== I79_012005, Mitochondrial import receptor subunit TOM70 in Cricetulus griseus ==

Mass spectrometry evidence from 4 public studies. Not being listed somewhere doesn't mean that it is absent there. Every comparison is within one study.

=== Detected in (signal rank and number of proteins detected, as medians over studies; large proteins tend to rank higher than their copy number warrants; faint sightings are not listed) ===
  CHO-K1GS cells: rank 220 of 4700 (1 study)
  CHO-K1 cells: rank 1400 of 4400 (3 studies, 380 to 1400)

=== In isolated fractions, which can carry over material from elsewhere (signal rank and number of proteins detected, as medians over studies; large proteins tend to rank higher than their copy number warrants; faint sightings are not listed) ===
  CHO cells, subcellular fractions pooled: rank 680 of 4600 (1 study)